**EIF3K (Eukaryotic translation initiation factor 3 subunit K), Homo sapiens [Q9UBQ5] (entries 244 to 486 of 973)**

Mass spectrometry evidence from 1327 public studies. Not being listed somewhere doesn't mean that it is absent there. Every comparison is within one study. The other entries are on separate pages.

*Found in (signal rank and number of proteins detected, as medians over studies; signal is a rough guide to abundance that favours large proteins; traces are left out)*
peripheral blood leukocytes; rank 940 of 4100 (1 study)
induced hepatocytes; rank 1100 of 5900 (1 study)
H4 cells; rank 1100 of 5100 (1 study)
AML cells; rank 1100 of 5800 (4 studies, 1000 to 2100)
blastocyst; rank 1100 of 5800 (1 study)
2-cell embryo; rank 1200 of 6100 (1 study)
22Rv1 cells; rank 1100 of 5100 (9 studies, middle half 790 to 1100)
liver metastasis; rank 1200 of 7000 (1 study)
WPMY-1 cells; rank 830 of 3100 (1 study)
leukemic stem/progenitor cells; rank 1300 of 7800 (1 study)
T24 cells; rank 990 of 4400 (4 studies, 660 to 1200)
NALM-6 cells; rank 1400 of 8100 (1 study)
CD4+ T cells; rank 1100 of 5200 (4 studies, 790 to 2300)
neural progenitor cells; rank 940 of 4000 (6 studies, 640 to 1500)
dermal microvascular endothelial cells; rank 1200 of 6700 (2 studies, 890 to 1600)
AsPC-1 cells; rank 950 of 4000 (3 studies, 860 to 1100)
dentate gyrus; rank 1100 of 4900 (1 study)
MDA-MB-468 cells; rank 1100 of 5600 (5 studies, 920 to 3000)
HEK293T cells (Homo sapiens with Severe acute respiratory syndrome coronavirus 2); rank 1100 of 5200 (1 study)
U937 cells; rank 1100 of 5400 (6 studies, 860 to 3000)
A549 cells (Homo sapiens with Severe acute respiratory syndrome coronavirus 2); rank 970 of 4100 (4 studies, 530 to 1700)
Panc 10.05 cells; rank 1100 of 5500 (1 study)
ME-1 cells; rank 1200 of 5800 (1 study)
hepatic progenitor cells; rank 890 of 3400 (1 study)
SK-HEP-1 cells; rank 920 of 3600 (1 study)
KGN cells; rank 980 of 4100 (3 studies, 860 to 1700)
PANC-1 and stellate cell co-culture; rank 720 of 2200 (1 study)
SNU-475 cells; rank 490 of 1000 (1 study)
hESC-derived organoids; rank 1300 of 7200 (1 study)
SNU-C5 cells (Homo sapiens with Escherichia coli); rank 1500 of 9100 (1 study)
coronary artery endothelial cells; rank 960 of 3900 (4 studies, 870 to 1900)
OECM-1 cells; rank 1300 of 6700 (1 study)
SCC-25 cells; rank 880 of 3300 (1 study)
SCC61 cells; rank 890 of 3300 (1 study)
pancreatic duct-like organoids; rank 1100 of 5200 (2 studies, 990 to 1200)
mobilized peripheral blood CD34+ cells; rank 1400 of 8300 (1 study)
A549 cells (Homo sapiens with Human adenovirus C serotype 5); rank 1200 of 5600 (1 study)
T cells; rank 900 of 3300 (6 studies, 330 to 1200)
U2OS cells; rank 1100 of 5000 (19 studies, middle half 660 to 1600)
embryonic stem cells; rank 1300 of 7100 (6 studies, 480 to 1600)
ECRF24 cells; rank 890 of 3300 (1 study)
SNU-C5 cells; rank 1400 of 8000 (1 study)
CHLA-266 cells; rank 810 of 2700 (1 study)
MDA-MB-415 cells; rank 990 of 4000 (1 study)
imBMEP-A cells; rank 920 of 3500 (1 study)
2102Ep cells; rank 880 of 3200 (1 study)
SKOV3-IP1 cells; rank 1200 of 6300 (1 study)
SW48 cells; rank 910 of 3400 (1 study)
naive T cells; rank 1200 of 5400 (1 study)
MCF-7 cells; rank 1100 of 4700 (29 studies, middle half 810 to 1900)
MD55A3 cells; rank 1400 of 7700 (1 study)
glioblastoma cells; rank 1300 of 6400 (5 studies, 640 to 1800)
microglia; rank 1300 of 7200 (1 study)
BE(2)-C cells; rank 1200 of 5400 (2 studies, 1100 to 1200)
HPDE cells; rank 800 of 2500 (1 study)
NB1 cells; rank 1400 of 8300 (2 studies, 620 to 2300)
iPSC-derived neurons; rank 1300 of 6800 (6 studies, 450 to 4300)
gingival fibroblasts (Homo sapiens with Human alphaherpesvirus 1); rank 1100 of 5200 (1 study)
enteroids; rank 1300 of 6300 (1 study)
CD34+ bone marrow cells; rank 1000 of 4100 (1 study)
jejunal enterocytes; rank 1300 of 6200 (1 study)
LN-18 cells; rank 760 of 2300 (1 study)
monocyte-derived mature dendritic cells (Homo sapiens with Human alphaherpesvirus 1); rank 1000 of 3900 (1 study)
fibroblasts (Homo sapiens with human cytomegalovirus); rank 1300 of 6600 (1 study)
HGEK-16 gingival keratinocytes (Homo sapiens with Aggregatibacter actinomycetemcomitans); rank 920 of 3300 (1 study)
trophectoderm stem cells; rank 880 of 3000 (1 study)
colorectal cancer organoids; rank 1300 of 6200 (3 studies, 960 to 2000)
skeletal muscle myotubes; rank 940 of 3400 (2 studies, 750 to 1100)
double-positive cells; rank 1200 of 5800 (1 study)
BT40 cells; rank 1100 of 4600 (1 study)
RPTEC/TERT1 cells; rank 930 of 3300 (2 studies, 820 to 1100)
SK-MEL-28 cells; rank 1400 of 7000 (2 studies, 1200 to 1500)
cancer-associated fibroblasts; rank 1300 of 6700 (2 studies, 1200 to 1500)
tumor interstitial fluid; rank 770 of 2200 (1 study)
endometrium; rank 1000 of 4000 (1 study)
GAMG cells; rank 1400 of 7000 (2 studies, 1200 to 1500)
pheochromocytoma cells; rank 980 of 3600 (1 study)
triple-negative breast cancer cells; rank 780 of 2300 (1 study)
LNCaP cells; rank 1200 of 5000 (8 studies, middle half 960 to 1500)
DKFZ-BT40 cells; rank 1200 of 5600 (1 study)
bone marrow mesenchymal progenitor cells; rank 960 of 3500 (1 study)
BT-474 cells; rank 1300 of 5800 (4 studies, 960 to 3500)
neuroepithelial stem cells; rank 940 of 3200 (1 study)
peripheral blood leukemia cells; rank 1200 of 5600 (3 studies, 1100 to 1300)
H1975 cells; rank 910 of 3000 (1 study)
HFFF-TERT fibroblasts (Homo sapiens with human cytomegalovirus); rank 1300 of 5800 (1 study)
MCF10A cells; rank 1100 of 4500 (10 studies, middle half 950 to 1300)
MCF7 and T47D cells; rank 1400 of 7400 (1 study)
breast cell lines; rank 800 of 2300 (1 study)
skin tumor; rank 1300 of 6500 (1 study)
ARPE-19 cells; rank 1300 of 6600 (2 studies, 880 to 1800)
NCI-H1975 cells; rank 1200 of 5500 (2 studies, 1100 to 1400)
LM3 cells; rank 1200 of 5300 (1 study)
Caki-1 cells; rank 880 of 2800 (2 studies, 710 to 1000)
HGEK-16 gingival keratinocytes (Homo sapiens with Aggregatibacter aphrophilus with Aggregatibacter actinomycetemcomitans); rank 960 of 3300 (1 study)
iPSC-derived cardiac cells; rank 1400 of 6800 (1 study)
DAOY cells; rank 1300 of 5900 (2 studies, 860 to 1700)
iPSC-derived cardiomyocytes; rank 1100 of 4600 (8 studies, middle half 780 to 1300)
786-O cells; rank 730 of 1900 (2 studies, 650 to 810)
neurons; rank 1300 of 5800 (1 study)
MDA-MB-436 cells; rank 680 of 1600 (1 study)
peripheral blood AML blasts; rank 1300 of 5500 (1 study)
stem cell-derived cardiomyocyte aggregates; rank 1100 of 4000 (1 study)
mature monocyte-derived dendritic cells (Homo sapiens with human herpesvirus 1); rank 1000 of 3800 (1 study)
esophageal epithelium; rank 850 of 2500 (1 study)
Burkitt lymphoma tumor; rank 1200 of 4900 (1 study)
SUM159PT cells; rank 1300 of 5600 (4 studies, 470 to 3300)
HFF-1 cells (Homo sapiens with Monkeypox virus); rank 940 of 3000 (1 study)
iPS cells; rank 1100 of 3800 (4 studies, 850 to 1100)
meibomian gland carcinoma cells; rank 1000 of 3800 (1 study)
MDA-MB-231 cells; rank 1100 of 4300 (38 studies, middle half 780 to 1600)
articular chondrocytes; rank 1500 of 7200 (1 study)
LS1034 cells; rank 1500 of 7900 (1 study)
SK-N-BE(2) cells (Homo sapiens with Human alphaherpesvirus 3); rank 1300 of 5600 (1 study)
Expi293F cells; rank 1000 of 3400 (1 study)
U-87 MG cells; rank 1200 of 5200 (4 studies, 920 to 1300)
Hs 766T cells; rank 840 of 2400 (2 studies, 830 to 860)
AC16 cells (Homo sapiens with Severe acute respiratory syndrome coronavirus 2); rank 1100 of 4400 (1 study)
colon organoids; rank 1000 of 3300 (3 studies, 880 to 1900)
mesenchymal stem cells; rank 1200 of 4800 (4 studies, 620 to 2800)
olfactory neuroepithelial cells; rank 940 of 2900 (1 study)
H4 neuroglioma cells; rank 1000 of 3500 (1 study)
T47D cells; rank 1100 of 4300 (8 studies, middle half 830 to 1600)
SUIT-2 cells; rank 830 of 2300 (2 studies, 810 to 850)
skin fibroblasts; rank 1100 of 4100 (6 studies, 720 to 1900)
low-grade serous ovarian cancer cells; rank 1000 of 3400 (1 study)
CD8+ T cell clones; rank 930 of 2800 (1 study)
mature monocyte-derived dendritic cells (Homo sapiens with human herpesvirus 2); rank 1100 of 3800 (1 study)
frontal lobe; rank 950 of 3000 (1 study)
NCI-H292 cells; rank 790 of 2000 (1 study)
epidermis; rank 840 of 2300 (3 studies, 810 to 1000)
epithelial cells; rank 940 of 2900 (1 study)
H460 cells; rank 1200 of 4800 (2 studies, 1100 to 1300)
A549 cells (Homo sapiens with Simian adenovirus Y25 with Severe acute respiratory syndrome coronavirus 2); rank 1400 of 6400 (1 study)
induced regulatory T cells; rank 1000 of 3500 (1 study)
esophagus; rank 1000 of 3400 (5 studies, 740 to 2500)
hepatic stellate cells; rank 1400 of 6400 (1 study)
chronic lymphocytic leukemia cells; rank 1100 of 3800 (3 studies, 990 to 2100)
A549-hACE2 cells; rank 1500 of 6700 (1 study)
A549-hACE2 cells (Homo sapiens with Severe acute respiratory syndrome coronavirus 2); rank 1500 of 6700 (1 study)
lung microvascular endothelial cells; rank 1200 of 4600 (1 study)
A673 cells; rank 1400 of 5900 (2 studies, 1300 to 1500)
mature monocyte-derived dendritic cells; rank 1100 of 3800 (1 study)
temporal cortex; rank 1200 of 4800 (2 studies, 1000 to 1500)
trophoblast stem cells; rank 1300 of 5200 (2 studies, 620 to 2000)
vertebra bone marrow; rank 1300 of 5400 (1 study)
monocyte-derived mature dendritic cells (Homo sapiens with Human alphaherpesvirus 2); rank 1100 of 3900 (1 study)
pelvis bone marrow; rank 1300 of 5500 (1 study)
OE19 cells; rank 1000 of 3200 (1 study)
COR-L24 cells; rank 1700 of 8500 (1 study)
NCI-H660 cells; rank 1800 of 9500 (1 study)
Huh7 cells (Homo sapiens with Severe acute respiratory syndrome coronavirus 2); rank 1400 of 5900 (2 studies, 1300 to 1500)
HaCaT cells; rank 1000 of 3200 (8 studies, middle half 780 to 1200)
SK-MEL-239 cells; rank 1300 of 4700 (1 study)
WaGa cells (Homo sapiens with Merkel cell polyomavirus); rank 1200 of 4200 (1 study)
bone marrow mesenchymal stromal cells; rank 1300 of 4800 (2 studies, 1100 to 1500)
skin; rank 1100 of 3600 (8 studies, middle half 920 to 1500)
B cells; rank 990 of 2900 (3 studies, 940 to 4500)
iPSC-derived midbrain dopaminergic neurons; rank 1500 of 6800 (2 studies, 890 to 2100)
HFF-1 cells (Homo sapiens with Human betaherpesvirus 5); rank 1300 of 5100 (1 study)
pancreatic tumor; rank 1300 of 5100 (4 studies, 1200 to 2000)
NB4 cells; rank 1300 of 4900 (2 studies, 1000 to 1600)
ovarian tumor; rank 1600 of 7300 (3 studies, 1300 to 1800)
cultured breast cell line; rank 1600 of 6900 (1 study)
CD8+ T cells; rank 910 of 2400 (4 studies, 410 to 1500)
HGEK-16 gingival keratinocytes (Homo sapiens with Aggregatibacter aphrophilus); rank 1100 of 3300 (1 study)
iPSC-derived retinal pigment epithelium; rank 1600 of 7600 (1 study)
hepatocyte-like cells; rank 1100 of 3300 (1 study)
brain microvascular endothelial cells; rank 1300 of 4900 (5 studies, 950 to 1300)
HPNE cells; rank 1300 of 4900 (1 study)
DKFZ-BT66 cells; rank 1400 of 5700 (1 study)
sperm; rank 1200 of 4000 (7 studies, 820 to 1700)
A-498 cells; rank 1400 of 5300 (2 studies, 740 to 2000)
hTERT-BJ-5ta fibroblasts; rank 920 of 2300 (1 study)
ERα-CALUX cells; rank 1300 of 4700 (1 study)
NBL-S cells; rank 1200 of 3900 (1 study)
nasal epithelium ALI culture; rank 1300 of 4300 (1 study)
monocyte-derived mature dendritic cells; rank 1200 of 3900 (1 study)
prostate cancer cells; rank 1800 of 8400 (2 studies, 890 to 2600)
nasal epithelium ALI culture (Homo sapiens with Severe acute respiratory syndrome coronavirus 2); rank 1300 of 4300 (1 study)
naive pluripotent stem cells; rank 1300 of 4300 (1 study)
limbal epithelial stem cells; rank 1200 of 4100 (1 study)
H226 cells; rank 1100 of 3100 (1 study)
endothelial cells; rank 1300 of 4300 (1 study)
BT-20 cells; rank 1500 of 6000 (2 studies, 720 to 2300)
SK-N-SH cells (Homo sapiens with West Nile virus); rank 1100 of 3200 (1 study)
HPAF-II cells; rank 1200 of 3800 (2 studies, 840 to 1600)
HGEK-16 gingival keratinocytes; rank 1100 of 3100 (1 study)
astrocytes; rank 1200 of 4000 (3 studies, 1100 to 1600)
Caco-2 cells; rank 1300 of 4500 (7 studies, 570 to 1900)
SU.86.86 cells; rank 1800 of 7900 (1 study)
CD34+ hematopoietic stem/progenitor cells; rank 1600 of 7000 (1 study)
naive B cells; rank 1100 of 3300 (2 studies, 1000 to 1300)
brain organoids (Homo sapiens with Oropouche virus); rank 1400 of 5200 (1 study)
urinary bladder; rank 1300 of 4600 (1 study)
NLF cells; rank 1200 of 3600 (1 study)
lymphoblastoid cells; rank 1200 of 3600 (2 studies, 830 to 1600)
THP-1 macrophages; rank 1400 of 4800 (9 studies, middle half 1300 to 1600)
MRC-5 cells; rank 1400 of 4700 (2 studies, 590 to 2200)
OSU-CLL cells; rank 580 of 840 (1 study)
anus; rank 1000 of 2600 (1 study)
patient-derived glioblastoma cells; rank 1300 of 4100 (1 study)
MNT-1 cells; rank 1500 of 5800 (2 studies, 800 to 2200)
iPSC-derived podocytes; rank 1200 of 3400 (1 study)
monocyte-derived macrophages; rank 1400 of 5000 (8 studies, middle half 950 to 1600)
H292 cells; rank 820 of 1700 (1 study)
MKL-1 cells (Homo sapiens with Merkel cell polyomavirus); rank 1300 of 3900 (1 study)
HepAD38 cells; rank 1300 of 4400 (1 study)
HCCLM3 cells; rank 1500 of 5800 (1 study)
adrenal gland; rank 1600 of 6300 (3 studies, 810 to 3100)
HPAC cells; rank 990 of 2400 (3 studies, 850 to 1100)
MKN cells; rank 950 of 2200 (1 study)
myotubes; rank 1200 of 3500 (2 studies, 1100 to 1300)
OE33 cells; rank 1400 of 4600 (2 studies, 600 to 2100)
cytotrophoblast progenitor cells; rank 1100 of 2900 (1 study)
circulating osteoprogenitor cells; rank 1100 of 2900 (1 study)
luminal progenitor cells; rank 1600 of 5800 (1 study)
Hs 578T cells; rank 1500 of 5600 (2 studies, 1100 to 2000)
primary hepatocytes; rank 1500 of 5400 (2 studies)
THP-1 cells (Homo sapiens with Mycobacterium marinum); rank 1100 of 3100 (1 study)
lung; rank 1400 of 4700 (7 studies, 1200 to 2200)
thyroid; rank 960 of 2200 (1 study)
Ewing sarcoma cells; rank 1800 of 7300 (1 study)
Huh7 cells (Homo sapiens with Zika virus); rank 880 of 1800 (1 study)
bile duct; rank 1400 of 4600 (1 study)
exocrine pancreas; rank 1600 of 5800 (2 studies, 900 to 2200)
synovial fibroblasts; rank 1300 of 4100 (2 studies, 1200 to 1400)
RMG-1 cells; rank 1000 of 2500 (1 study)
RT-112 cells; rank 1000 of 2600 (2 studies, 840 to 1300)
right atrial appendage; rank 1300 of 3900 (1 study)
HK-2 cells (Homo sapiens with Severe acute respiratory syndrome coronavirus 2); rank 1400 of 4300 (1 study)
monocyte-derived dendritic cells; rank 960 of 2100 (1 study)
myoblasts; rank 1100 of 2700 (2 studies, 830 to 1300)
SNU-423 cells; rank 1700 of 6600 (1 study)
SK-OV-3 cells; rank 1400 of 4400 (4 studies, 780 to 1500)
CFPAC-1 cells; rank 980 of 2200 (2 studies, 960 to 1000)
SK-N-SH cells; rank 1200 of 3300 (1 study)
lymph node; rank 940 of 2000 (1 study)
neuroblastoma cells; rank 830 of 1600 (3 studies, 430 to 1500)
AML blasts; rank 1600 of 5800 (2 studies, 1300 to 1900)
epidermis of skin equivalent; rank 1300 of 3700 (1 study)
left atrium; rank 1500 of 5300 (1 study)
GP2d cells; rank 1700 of 6200 (1 study)